## Gpr162 Probable G-protein coupled receptor 162 in Mus musculus

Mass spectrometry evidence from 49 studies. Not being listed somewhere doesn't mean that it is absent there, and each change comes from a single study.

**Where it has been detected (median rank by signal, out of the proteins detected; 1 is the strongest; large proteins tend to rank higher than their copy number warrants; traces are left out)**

cortical neurons  rank 2900 of 8600 (1 study)
primary neurons  rank 3600 of 9200 (1 study)
cerebral cortex  rank 3300 of 7000 (5 studies, 2300 to 4200)
hypothalamus  rank 3400 of 7100 (3 studies, 3100 to 4200)
brain  rank 3400 of 6000 (14 studies, middle half 2800 to 3700)
cerebellum  rank 3700 of 6900 (3 studies, 2400 to 3900)
cortex  rank 3800 of 6700 (1 study)
corpus callosum  rank 3400 of 5100 (2 studies, 3000 to 3700)
dentate gyrus  rank 3300 of 4700 (1 study)
hippocampus  rank 4000 of 6700 (12 studies, middle half 3400 to 4500)
striatum  rank 4500 of 8300 (2 studies, 4300 to 4800)
nucleus accumbens  rank 3700 of 5400 (1 study)
prefrontal cortex  rank 4300 of 6200 (1 study)
hippocampal neurons  rank 5100 of 8000 (1 study)
liver  rank 6300 of 11000 (1 study)
kidney  rank 6500 of 11000 (1 study)
thalamus  rank 6100 of 8800 (1 study)

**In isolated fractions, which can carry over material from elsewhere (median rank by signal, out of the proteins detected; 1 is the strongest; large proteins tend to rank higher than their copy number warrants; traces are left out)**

hippocampus, synaptosomes  rank 1300 of 5000 (1 study)

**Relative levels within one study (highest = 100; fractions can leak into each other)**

brain 100, liver 48, kidney 43

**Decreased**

corpus callosum of mice; lysolecithin lesion at 7 dpi vs no injection: quantified only in 0 dpi control (n=4)

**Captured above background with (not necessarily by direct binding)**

streptavidin pull-downs of biotinylated proteins from isolated cortical blood vessels of adult mice with astrocyte-specific AAV expression; astrocyte TurboID endfoot pull-down vs tdTomato control pull-down, both PBS-injected: quantified only in TurboID PBS (n=3)
streptavidin pull-downs of biotinylated proteins from isolated cortical blood vessels of adult mice with astrocyte-specific AAV expression; astrocyte TurboID endfoot pull-down vs tdTomato control pull-down, both LPS-injected: quantified only in TurboID LPS (n=3)

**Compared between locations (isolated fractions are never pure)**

Mus musculus; kidney vs brain: 2.3× lower (n=2)
Mus musculus; liver vs brain: 2.1× lower (n=2)

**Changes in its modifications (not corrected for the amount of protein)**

S222 phosphorylation (Q3UN16): hippocampus of adult male C57BL/6N mice; pilocarpine-induced status epilepticus vs mock treatment, both 4 h after, diazepam given to both: 1.5× lower (n=4)
S534 phosphorylation (Q3UN16): cultured hippocampal neurons from mouse embryos (DIV21); high KCl (56 mM, 5 min) vs low KCl (5.6 mM, 5 min): 1.8× lower (n=4)